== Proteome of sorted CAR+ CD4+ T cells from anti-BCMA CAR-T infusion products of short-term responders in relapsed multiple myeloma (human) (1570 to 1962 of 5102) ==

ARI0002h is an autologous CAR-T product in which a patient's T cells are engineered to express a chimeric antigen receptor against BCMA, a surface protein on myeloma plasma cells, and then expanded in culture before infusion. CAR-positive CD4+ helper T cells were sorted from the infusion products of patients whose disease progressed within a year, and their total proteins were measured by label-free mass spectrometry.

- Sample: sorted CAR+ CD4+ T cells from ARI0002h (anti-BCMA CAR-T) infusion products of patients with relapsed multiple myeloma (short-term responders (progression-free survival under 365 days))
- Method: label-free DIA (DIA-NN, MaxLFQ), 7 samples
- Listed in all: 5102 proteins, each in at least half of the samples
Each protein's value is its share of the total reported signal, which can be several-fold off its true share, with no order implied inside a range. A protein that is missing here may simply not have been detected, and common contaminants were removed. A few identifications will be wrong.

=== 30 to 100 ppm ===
- Multidrug resistance-associated protein 1 (ABCC1)
- Palmitoyl-protein thioesterase ABHD10, mitochondrial (ABHD10)
- Arf-GAP with coiled-coil, ANK repeat and PH domain-containing protein 1 (ACAP1)
- Acyl-coenzyme A thioesterase 13 (ACOT13)
- Acyl-coenzyme A thioesterase 9, mitochondrial (ACOT9)
- Malonate--CoA ligase ACSF3, mitochondrial (ACSF3)
- Long-chain-fatty-acid--CoA ligase 1 (ACSL1)
- Alpha-adducin (ADD1)
- Adenosine kinase (ADK)
- ATPase family gene 2 protein homolog B (AFG2B)
- S-adenosylhomocysteine hydrolase-like protein 1 (AHCYL1)
- Chitobiosyldiphosphodolichol beta-mannosyltransferase (ALG1)
- Dolichyl-phosphate beta-glucosyltransferase (ALG5)
- Anaphase-promoting complex subunit 2 (ANAPC2)
- Serine/threonine-protein phosphatase 6 regulatory ankyrin repeat subunit B (ANKRD44)
- Acidic leucine-rich nuclear phosphoprotein 32 family member E (ANP32E)
- AP-1 complex subunit gamma-1 (AP1G1)
- DNA dC->dU-editing enzyme APOBEC-3G (APOBEC3G)
- MICOS complex subunit MIC26 (APOO)
- RNA helicase aquarius (AQR)
- Arginine and glutamate-rich protein 1 (ARGLU1)
- Rho GTPase-activating protein 27 (ARHGAP27)
- Rho GTPase-activating protein 30 (ARHGAP30)
- Rho guanine nucleotide exchange factor 6 (ARHGEF6)
- AT-rich interactive domain-containing protein 4A (ARID4A)
- ADP-ribosylation factor-like protein 6-interacting protein 6 (ARL6IP6)
- Sarcoplasmic/endoplasmic reticulum calcium ATPase regulator ARLN (ARLN)
- Histone chaperone ASF1A (ASF1A)
- Autophagy protein 5 (ATG5)
- Ubiquitin-like modifier-activating enzyme ATG7 (ATG7)
- Atlastin-3 (ATL3)
- Endoplasmic reticulum transmembrane helix translocase (ATP13A1)
- ATP synthase F(1) complex subunit delta, mitochondrial (ATP5F1D)
- ATP synthase peripheral stalk subunit F6, mitochondrial (ATP5PF)
- V-type proton ATPase subunit C 1 (ATP6V1C1)
- V-type proton ATPase subunit H (ATP6V1H)
- Ataxin-10 (ATXN10)
- Methylglutaconyl-CoA hydratase, mitochondrial (AUH)
- Tyrosine-protein kinase BAZ1B (BAZ1B)
- Branched-chain-amino-acid aminotransferase, cytosolic (BCAT1)
- RecQ-like DNA helicase BLM (BLM)
- Vesicle transport protein SEC20 (BNIP1)
- Bisphosphoglycerate mutase (BPGM)
- BRO1 domain-containing protein BROX (BROX)
- eIF5-mimic protein 1 (BZW2)
- Multifunctional protein CAD (CAD)
- Caspase-1 (CASP1)
- Coiled-coil domain-containing protein 167 (CCDC167)
- PAT complex subunit CCDC47 (CCDC47)
- Mitochondrial potassium channel (CCDC51)
- T-cell surface glycoprotein CD4 (CD4)
- T-cell differentiation antigen CD6 (CD6)
- Parafibromin (CDC73)
- Cyclin-dependent kinase 9 (CDK9)
- CUGBP Elav-like family member 2 (CELF2)
- Cilia- and flagella-associated protein 20 (CFAP20)
- Coiled-coil-helix-coiled-coil-helix domain-containing protein 2 (CHCHD2)
- Chitinase domain-containing protein 1 (CHID1)
- Charged multivesicular body protein 4a (CHMP4A)
- Cysteine and histidine-rich domain-containing protein 1 (CHORDC1)
- Chromatin accessibility complex protein 1 (CHRAC1)
- Cold-inducible RNA-binding protein (CIRBP)
- Cytoskeleton-associated protein 5 (CKAP5)
- Clathrin interactor 1 (CLINT1)
- Putative lipid scramblase CLPTM1 (CLPTM1)
- Lipid scramblase CLPTM1L (CLPTM1L)
- ATP-dependent clpX-like chaperone, mitochondrial (CLPX)
- Clathrin light chain B (CLTB)
- COX assembly mitochondrial protein 2 homolog (CMC2)
- CCR4-NOT transcription complex subunit 1 (CNOT1)
- Centriolin (CNTRL)
- Procollagen galactosyltransferase 1 (COLGALT1)
- Heme A synthase COX15 (COX15)
- Cleavage and polyadenylation specificity factor subunit 1 (CPSF1)
- Cleavage and polyadenylation specificity factor subunit 3 (CPSF3)
- Carnitine O-palmitoyltransferase 2, mitochondrial (CPT2)
- Cyclic AMP-responsive element-binding protein 1 (CREB1)
- Cytokine receptor-like factor 3 (CRLF3)
- Crooked neck-like protein 1 (CRNKL1)
- Beta/gamma crystallin domain-containing protein 1 (CRYBG1)
- Casein kinase II subunit alpha' (CSNK2A2)
- Cystatin-B (CSTB)
- Cleavage stimulation factor subunit 1 (CSTF1)
- Cleavage stimulation factor subunit 2 (CSTF2)
- Cleavage stimulation factor subunit 3 (CSTF3)
- Beta-catenin-like protein 1 (CTNNBL1)
- Cathepsin Z (CTSZ)
- C-X-C chemokine receptor type 4 (CXCR4)
- Cytochrome b-245 light chain (CYBA)
- DDRGK domain-containing protein 1 (DDRGK1)
- ATP-dependent RNA helicase DDX18 (DDX18)
- Probable ATP-dependent RNA helicase DDX41 (DDX41)
- ATP-dependent RNA helicase DDX42 (DDX42)
- Density-regulated protein (DENR)
- Protein diaphanous homolog 1 (DIAPH1)
- DnaJ homolog subfamily A member 3, mitochondrial (DNAJA3)
- DnaJ homolog subfamily C member 7 (DNAJC7)
- Aspartyl aminopeptidase (DNPEP)
- Dedicator of cytokinesis protein 10 (DOCK10)
- Cytoplasmic dynein 1 intermediate chain 2 (DYNC1I2)
- Cytoplasmic dynein 1 light intermediate chain 1 (DYNC1LI1)
- Probable rRNA-processing protein EBP2 (EBNA1BP2)
- Enhancer of mRNA-decapping protein 4 (EDC4)
- Polycomb protein EED (EED)
- Eukaryotic translation initiation factor 1A, X-chromosomal (EIF1AX)
- Eukaryotic initiation factor 4A-II (EIF4A2)
- Eukaryotic translation initiation factor 4B (EIF4B)
- Eukaryotic translation initiation factor 5B (EIF5B)
- Echinoderm microtubule-associated protein-like 2 (EML2)
- Endoplasmic reticulum-Golgi intermediate compartment protein 3 (ERGIC3)
- Endoplasmic reticulum metallopeptidase 1 (ERMP1)
- S-formylglutathione hydrolase (ESD)
- Electron transfer flavoprotein-ubiquinone oxidoreductase, mitochondrial (ETFDH)
- Exosome complex component RRP42 (EXOSC7)
- Protein FAM3C (FAM3C)
- Fanconi anemia group I protein (FANCI)
- Peptidyl-prolyl cis-trans isomerase FKBP11 (FKBP11)
- Peptidyl-prolyl cis-trans isomerase FKBP1A (FKBP1A)
- Protein flightless-1 homolog (FLII)
- Filamin-B (FLNB)
- Ferritin heavy chain (FTH1)
- Tyrosine-protein kinase Fyn (FYN)
- H/ACA ribonucleoprotein complex subunit 1 (GAR1)
- ATPase GET3 (GET3)
- GTPase IMAP family member 2 (GIMAP2)
- Cytokine-like nuclear factor N-PAC (GLYR1)
- Mannose-1-phosphate guanylyltransferase regulatory subunit alpha (GMPPA)
- Guanine nucleotide-binding protein subunit alpha-15 (GNA15)
- Golgi phosphoprotein 3 (GOLPH3)
- Golgi SNAP receptor complex member 2 (GOSR2)
- Glutathione peroxidase 1 (GPX1)
- Phospholipid hydroperoxide glutathione peroxidase GPX4 (GPX4)
- Glutathione peroxidase 7 (GPX7)
- GRB2-related adapter protein 2 (GRAP2)
- Gasdermin-D (GSDMD)
- General transcription factor IIH subunit 1 (GTF2H1)
- Hydroxyacylglutathione hydrolase, mitochondrial (HAGH)
- Histidine--tRNA ligase, mitochondrial (HARS2)
- Histone deacetylase 2 (HDAC2)
- Hepatoma-derived growth factor-related protein 2 (HDGFL2)
- Vigilin (HDLBP)
- Lymphoid-specific helicase (HELLS)
- Beta-hexosaminidase subunit alpha (HEXA)
- HLA class I histocompatibility antigen, alpha chain F (HLA-F)
- Non-histone chromosomal protein HMG-17 (HMGN2)
- Heparanase (HPSE)
- Estradiol 17-beta-dehydrogenase 11 (HSD17B11)
- Immediate early response 3-interacting protein 1 (IER3IP1)
- Interferon-induced transmembrane protein 1 (IFITM1/IFITM3/IFITM2)
- Inhibitor of nuclear factor kappa-B kinase subunit beta (IKBKB)
- Pro-interleukin-16 (IL16)
- L-amino-acid oxidase (IL4I1)
- Scaffold protein ILK (ILK)
- 2-hydroxyacyl-CoA lyase 2 (ILVBL)
- Integrator complex subunit 3 (INTS3)
- Importin-9 (IPO9)
- Interferon regulatory factor 4 (IRF4)
- Isochorismatase domain-containing protein 1 (ISOC1)
- Inositol 1,4,5-trisphosphate-gated calcium channel ITPR2 (ITPR2)
- Uncharacterized protein KIAA2013 (KIAA2013)
- Kinesin light chain 1 (KLC1)
- Importin subunit alpha-5 (KPNA1)
- Importin subunit alpha-7 (KPNA6)
- KRR1 small subunit processome component homolog (KRR1)
- Ragulator complex protein LAMTOR1 (LAMTOR1)
- Glutathione S-transferase LANCL1 (LANCL1)
- Lysophosphatidylcholine acyltransferase 1 (LPCAT1)
- Lysophospholipid acyltransferase 5 (LPCAT3)
- Leupaxin (LPXN)
- Lipopolysaccharide-responsive and beige-like anchor protein (LRBA)
- Leucine-rich repeat and calponin homology domain-containing protein 4 (LRCH4)
- Leucine-rich repeat flightless-interacting protein 1 (LRRFIP1)
- Microtubule-actin cross-linking factor 1, isoforms 1/2/3/4/5 (MACF1)
- Mitogen-activated protein kinase kinase kinase kinase 1 (MAP4K1)
- Mitogen-activated protein kinase 14 (MAPK14)
- Methionine adenosyltransferase 2 subunit beta (MAT2B)
- Methyl-CpG-binding domain protein 2 (MBD2)
- Muscleblind-like protein 1 (MBNL1)
- Methylcrotonoyl-CoA carboxylase subunit alpha, mitochondrial (MCCC1)
- Transport and Golgi organization protein 1 homolog (MIA3)
- [F-actin]-monooxygenase MICAL1 (MICAL1)
- MICOS complex subunit MIC13 (MICOS13)
- Protein MIS12 homolog (MIS12)
- Protein MIX23 (MIX23)
- Methylmalonyl-CoA mutase, mitochondrial (MMUT)
- Mitochondrial pyruvate carrier 1 (MPC1)
- Methylthioribose-1-phosphate isomerase (MRI1)
- Large ribosomal subunit protein uL1m (MRPL1)
- Large ribosomal subunit protein bL17m (MRPL17)
- Large ribosomal subunit protein uL22m (MRPL22)
- Large ribosomal subunit protein mL39 (MRPL39)
- Large ribosomal subunit protein uL4m (MRPL4)
- Large ribosomal subunit protein mL43 (MRPL43)
- Large ribosomal subunit protein mL44 (MRPL44)
- Large ribosomal subunit protein mL53 (MRPL53)
- Small ribosomal subunit protein bS16m (MRPS16)
- Small ribosomal subunit protein uS2m (MRPS2)
- Small ribosomal subunit protein uS3m (MRPS24)
- Small ribosomal subunit protein mS26 (MRPS26)
- Large ribosomal subunit protein mL65 (MRPS30)
- Small ribosomal subunit protein bS6m (MRPS6)
- Small ribosomal subunit protein uS9m (MRPS9)
- DNA mismatch repair protein Msh6 (MSH6)
- Monofunctional C1-tetrahydrofolate synthase, mitochondrial (MTHFD1L)
- Metaxin-1 (MTX1)
- Unconventional myosin-If (MYO1F)
- N-alpha-acetyltransferase 10 (NAA10)
- N-alpha-acetyltransferase 50 (NAA50)
- Nucleosome assembly protein 1-like 1 (NAP1L1)
- RNA cytidine acetyltransferase (NAT10)
- Neutrophil cytosol factor 4 (NCF4)
- Nucleoporin NDC1 (NDC1)
- NADH dehydrogenase [ubiquinone] 1 alpha subcomplex subunit 7 (NDUFA7)
- NADH dehydrogenase [ubiquinone] 1 alpha subcomplex subunit 9, mitochondrial (NDUFA9)
- NADH dehydrogenase [ubiquinone] 1 alpha subcomplex assembly factor 3 (NDUFAF3)
- NADH dehydrogenase [ubiquinone] 1 alpha subcomplex assembly factor 4 (NDUFAF4)
- NADH dehydrogenase [ubiquinone] 1 beta subcomplex subunit 9 (NDUFB9)
- NADH dehydrogenase [ubiquinone] flavoprotein 2, mitochondrial (NDUFV2)
- Ubiquitin-like protein NEDD8 (NEDD8)
- Negative elongation factor B (NELFB)
- Nuclear envelope integral membrane protein 1 (NEMP1)
- H/ACA ribonucleoprotein complex subunit 2 (NHP2)
- Omega-amidase NIT2 (NIT2)
- Glycylpeptide N-tetradecanoyltransferase 1 (NMT1)
- Nucleolar complex protein 2 homolog (NOC2L)
- NPC intracellular cholesterol transporter 2 (NPC2)
- Nuclear protein localization protein 4 homolog (NPLOC4)
- Nuclear receptor-binding protein (NRBP1)
- Nardilysin (NRDC)
- NSFL1 cofactor p47 (NSFL1C)
- 5'-nucleotidase domain-containing protein 1 (NT5DC1)
- Nuclear ubiquitous casein and cyclin-dependent kinase substrate 1 (NUCKS1)
- NudC domain-containing protein 1 (NUDCD1)
- Bis(5'-nucleosyl)-tetraphosphatase [asymmetrical] (NUDT2)
- Nuclear pore complex protein Nup153 (NUP153)
- Nuclear pore complex protein Nup214 (NUP214)
- Nuclear pore complex protein Nup88 (NUP88)
- Nuclear RNA export factor 1 (NXF1)
- 2'-5'-oligoadenylate synthase 2 (OAS2)
- 2'-5'-oligoadenylate synthase 3 (OAS3)
- Ornithine aminotransferase, mitochondrial (OAT)
- OCIA domain-containing protein 2 (OCIAD2)
- UDP-N-acetylglucosamine--peptide N-acetylglucosaminyltransferase 110 kDa subunit (OGT)
- ORM1-like protein 3 (ORMDL3)
- tRNA N6-adenosine threonylcarbamoyltransferase (OSGEP)
- Serine/threonine-protein kinase PAK 2 (PAK2)
- 4'-phosphopantetheine phosphatase (PANK4)
- Protein mono-ADP-ribosyltransferase PARP14 (PARP14)
- Protein mono-ADP-ribosyltransferase PARP4 (PARP4)
- PCI domain-containing protein 2 (PCID2)
- Ethanolamine-phosphate cytidylyltransferase (PCYT2)
- Phosducin-like protein 3 (PDCL3)
- 2',5'-phosphodiesterase 12 (PDE12)
- Sister chromatid cohesion protein PDS5 homolog A (PDS5A)
- Pescadillo homolog (PES1)
- Presequence protease, mitochondrial (PITRM1)
- Serine/threonine-protein kinase N1 (PKN1)
- Phospholipase A-2-activating protein (PLAA)
- 5'-3' exonuclease PLD3 (PLD3)
- Protein O-glucosyltransferase 1 (POGLUT1)
- DNA polymerase beta (POLB)
- DNA-directed RNA polymerase I subunit RPA49 (POLR1E)
- Phosphopantothenate--cysteine ligase (PPCS)
- Protein phosphatase 1 regulatory subunit 7 (PPP1R7)
- Serine/threonine-protein phosphatase 2A 55 kDa regulatory subunit B alpha isoform (PPP2R2A)
- Protein phosphatase 3 catalytic subunit alpha (PPP3CA)
- Serine/threonine-protein phosphatase 4 catalytic subunit (PPP4C)
- Serine/threonine-protein phosphatase 6 regulatory subunit 1 (PPP6R1)
- PRA1 family protein 2 (PRAF2)
- Ribose-phosphate pyrophosphokinase 2 (PRPS2)
- Prosaposin (PSAP)
- 26S proteasome regulatory subunit 4 (PSMC1)
- 26S proteasome non-ATPase regulatory subunit 5 (PSMD5)
- Proteasome activator complex subunit 3 (PSME3)
- Proteasome activator complex subunit 4 (PSME4)
- Proteasome assembly chaperone 1 (PSMG1)
- Phosphatidylserine synthase 1 (PTDSS1)
- Tyrosine-protein phosphatase non-receptor type 11 (PTPN11)
- Tyrosine-protein phosphatase non-receptor type 7 (PTPN7)
- Peptidyl-tRNA hydrolase 2, mitochondrial (PTRH2)
- Transcriptional activator protein Pur-alpha (PURA)
- Periodic tryptophan protein 2 homolog (PWP2)
- Glycogen phosphorylase, brain form (PYGB)
- Ras-related protein Rab-7L1 (RAB29)
- Ras-related protein Rab-3D (RAB3D)
- Ras-related protein Rab-9A (RAB9A)
- Ras-related C3 botulinum toxin substrate 1 (RAC1)
- Ral GTPase-activating protein subunit alpha-1 (RALGAPA1)
- Ras-related protein Rap-2b (RAP2B)
- Ras association domain-containing protein 2 (RASSF2)
- RNA-binding protein 25 (RBM25)
- RNA-binding protein 3 (RBM3)
- RNA 3'-terminal phosphate cyclase-like protein (RCL1)
- Reticulophagy regulator 3 (RETREG3)
- Oligoribonuclease, mitochondrial (REXO2)
- Man(5)GlcNAc(2)-PP-dolichol translocation protein RFT1 (RFT1)
- Raftlin (RFTN1)
- Regulator of G-protein signaling 19 (RGS19)
- Ribonuclease H2 subunit A (RNASEH2A)
- Ribonuclease H2 subunit B (RNASEH2B)
- Ribonuclease inhibitor (RNH1)
- Aminopeptidase B (RNPEP)
- Reactive oxygen species modulator 1 (ROMO1)
- Large ribosomal subunit protein eL42 (RPL36A)
- Ribosomal protein uL30-like (RPL7L1)
- Regulation of nuclear pre-mRNA domain-containing protein 1B (RPRD1B)
- Ras-related GTP-binding protein A (RRAGA)
- Ras-related GTP-binding protein C (RRAGC)
- Ribosomal RNA processing protein 1 homolog A (RRP1)
- U3 small nucleolar RNA-interacting protein 2 (RRP9)
- Sphingosine 1-phosphate receptor 4 (S1PR4)
- Sec1 family domain-containing protein 1 (SCFD1)
- Protein SEC13 homolog (SEC13)
- Protein transport protein Sec23A (SEC23A)
- Protein transport protein Sec31A (SEC31A)
- Protein sel-1 homolog 1 (SEL1L)
- Ethanolaminephosphotransferase 1 (SELENOI)
- Thioredoxin reductase-like selenoprotein T (SELENOT)
- L-selectin (SELL)
- Splicing factor 3A subunit 1 (SF3A1)
- Splicing factor 3A subunit 2 (SF3A2)
- Endophilin-B2 (SH3GLB2)
- Signaling threshold-regulating transmembrane adapter 1 (SIT1)
- Equilibrative nucleoside transporter 1 (SLC29A1)
- SLC35A4 upstream open reading frame protein (SLC35A4)
- Solute carrier family 35 member F6 (SLC35F6)
- Small acidic protein (SMAP)
- Stromal membrane-associated protein 2 (SMAP2)
- Synaptosomal-associated protein 29 (SNAP29)
- Nuclear autoantigen Sp-100 (SP100)
- Serine palmitoyltransferase 2 (SPTLC2)
- Sequestosome-1 (SQSTM1)
- Serine/arginine repetitive matrix protein 2 (SRRM2)
- Cohesin subunit SA-2 (STAG2)
- STARD3 N-terminal-like protein (STARD3NL)
- Stimulator of interferon genes protein (STING1)
- Serine/threonine-protein kinase 24 (STK24)
- Serine/threonine-protein kinase 26 (STK26)
- Syntaxin-11 (STX11)
- Syntaxin-4 (STX4)
- Syntaxin-binding protein 3 (STXBP3)
- Symplekin (SYMPK)
- Threonine--tRNA ligase, mitochondrial (TARS2)
- Carabin (TBC1D10C)
- TBC1 domain family member 15 (TBC1D15)
- Transducin beta-like protein 3 (TBL3)
- Treacle protein (TCOF1)
- Telomeric repeat-binding factor 2-interacting protein 1 (TERF2IP)
- Trans-Golgi network integral membrane protein 2 (TGOLN2)
- THO complex subunit 5 (THOC5)
- Thymocyte nuclear protein 1 (THYN1)
- Mitochondrial import inner membrane translocase subunit Tim23 (TIMM23)
- Transmembrane protein 160 (TMEM160)
- Transmembrane protein 41B (TMEM41B)
- Transmembrane protein 65 (TMEM65)
- Transmembrane protein 70, mitochondrial (TMEM70)
- Tropomodulin-3 (TMOD3)
- DNA topoisomerase 2-beta (TOP2B)
- Tripeptidyl-peptidase 2 (TPP2)
- Translocating chain-associated membrane protein 1 (TRAM1)
- Three-prime repair exonuclease 1 (TREX1)
- E3 ubiquitin-protein ligase TRIM21 (TRIM21)
- E3 ubiquitin-protein ligase TRIM22 (TRIM22)
- E3 ubiquitin/ISG15 ligase TRIM25 (TRIM25)
- Pachytene checkpoint protein 2 homolog (TRIP13)
- Telomerase RNA component interacting RNase (TRIR)
- Multifunctional methyltransferase subunit TRM112-like protein (TRMT112)
- Tumor susceptibility gene 101 protein (TSG101)
- Tubulin beta-6 chain (TUBB6)
- Thioredoxin-like protein 1 (TXNL1)
- Ubiquitin-like protein 4A (UBL4A)
- Ubiquitin-like domain-containing CTD phosphatase 1 (UBLCP1)
- Ubiquilin-2 (UBQLN2)
- Uridine 5'-monophosphate synthase (UMPS)
- Protein unc-13 homolog D (UNC13D)
- Regulator of nonsense transcripts 1 (UPF1)
- Ubiquinol-cytochrome c reductase complex assembly factor 1 (UQCC1)
- Ubiquitin carboxyl-terminal hydrolase 10 (USP10)
- Synaptic vesicle membrane protein VAT-1 homolog (VAT1)
- Proto-oncogene vav (VAV1)
- Prefoldin subunit 3 (VBP1)
- Vacuolar ATPase assembly protein VMA12 (VMA12)
- Vacuolar protein-sorting-associated protein 25 (VPS25)
- Vacuolar protein sorting-associated protein 26B (VPS26B)
- WW domain-binding protein 2 (WBP2)
- WD repeat-containing protein 26 (WDR26)
- WD repeat-containing protein 5 (WDR5)
- WD repeat-containing protein 7 (WDR7)
- Exportin-7 (XPO7)
- Tyrosine--tRNA ligase, mitochondrial (YARS2)
- Protein YIF1B (YIF1B)
- YTH domain-containing protein 1 (YTHDC1)
- YTH domain-containing family protein 2 (YTHDF2)